Zfp185, Zinc finger protein 185 in Mus musculus [G5E8W8]

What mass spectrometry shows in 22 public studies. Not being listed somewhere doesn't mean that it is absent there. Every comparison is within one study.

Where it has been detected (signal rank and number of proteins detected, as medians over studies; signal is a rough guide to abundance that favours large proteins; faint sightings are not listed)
  hepatoma cells: rank 1400 of 8600 (1 study)
  type II pneumocytes: rank 830 of 1600 (1 study)
  MIN6 cells: rank 2400 of 8300 (1 study)
  mIMCD-3 cells: rank 1900 of 4700 (1 study)
  forepaw: rank 1700 of 3500 (1 study)
  back skin: rank 2000 of 3600 (1 study)
  pluripotent stem cells: rank 3100 of 7000 (1 study)
  sperm: rank 2800 of 4600 (2 studies, 2600 to 3000)
  embryonic stem cells: rank 3200 of 5600 (2 studies, 2700 to 3800)
  MH22a cells: rank 3600 of 6300 (1 study)
  pancreatic epithelial cells: rank 3300 of 5400 (1 study)
  lung: rank 4500 of 8800 (2 studies, 3800 to 5200)
  stomach: rank 4400 of 7700 (1 study)
  forebrain: rank 4500 of 7600 (1 study)
  thoracic aorta: rank 5000 of 7900 (1 study)

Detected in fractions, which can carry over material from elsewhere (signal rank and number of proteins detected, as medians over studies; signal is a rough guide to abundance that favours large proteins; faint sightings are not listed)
  embryonic stem cells, nucleus: rank 840 of 3100 (1 study)
  kidney, nuclear extract: rank 2000 of 7200 (1 study)

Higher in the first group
  single pre-implantation mouse embryos | mTOR inhibitor (5 days) vs normal E4.5 | 2.2× (n=4)
  epiblast-like cells differentiated for 48 h from mouse J1 embryonic stem cells vs naive mouse J1 embryonic stem cells cultured in 2i/LIF | epiblast-like cells (48 h differentiation) vs naive embryonic stem cells, both wild type | 2.9× (n=3)
  mouse MH22a hepatoma cells | tirapazamine-resistant subline (kept in 5 µM tirapazamine) vs parental line | 1.3× (n=3)

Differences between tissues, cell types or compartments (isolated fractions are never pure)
  Mus musculus nuclear extract | kidney vs liver, ZT7 | 15× higher (n=3)
  Mus musculus nuclear extract | kidney vs liver, ZT10 | quantified only in Kidney ZT10 (n=3)
  Mus musculus nuclear extract | lung vs liver, ZT7 | 9.1× higher (n=3)
  Mus musculus nuclear extract | lung vs liver, ZT10 | quantified only in Lung ZT10 (n=3)

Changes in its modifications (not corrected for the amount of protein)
  S152 phosphorylation (G5E8W8): quiescent primary lung fibroblasts from mice, grown to confluence in culture | 32 °C vs 37 °C, both in 350 mOsm/l medium | 2.4× higher (n=2)
  S200 phosphorylation (G5E8W8): quiescent primary lung fibroblasts from mice, grown to confluence in culture | 32 °C vs 37 °C, both in 350 mOsm/l medium | 2.4× higher (n=2)
  S64 phosphorylation (G5E8W8): mouse embryonic stem cells (E14TG2a) differentiated towards epiblast-like cells | 72 h of epiblast-like cell induction vs untreated | 3× higher (n=4)